**PP_3377 – 2-ketogluconate transporter, putative, Pseudomonas putida**

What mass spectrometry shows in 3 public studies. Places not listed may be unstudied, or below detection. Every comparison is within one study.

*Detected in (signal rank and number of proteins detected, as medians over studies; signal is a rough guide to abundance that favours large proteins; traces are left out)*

• cultured cells: no. 1200 of 1900 (2 studies, 1200 to 1300)

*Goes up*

• 1 g/L isoprenol vs no isoprenol [Pseudomonas putida KT2440 carrying an empty vector]: 6.3× (n=4)

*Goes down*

• acetate vs glucose as carbon source [Pseudomonas putida KT2440 wild-type strain cultures]: quantified only in WT glucose (n=3)
• glucose with acetate vs glucose alone [Pseudomonas putida KT2440 wild-type strain cultures]: 4.6× (n=3)
• 24 h vs 8 h in deepwell plates [Pseudomonas putida KT2440 engineered strain 2595]: quantified only in deepwell 8 h (n=3)
• 24 h vs 8 h in tubes [Pseudomonas putida KT2440 engineered strain 2595]: quantified only in tube 8 h (n=3)
• 48 h vs 8 h in tubes [Pseudomonas putida KT2440 engineered strain 2595]: quantified only in tube 8 h (n=3)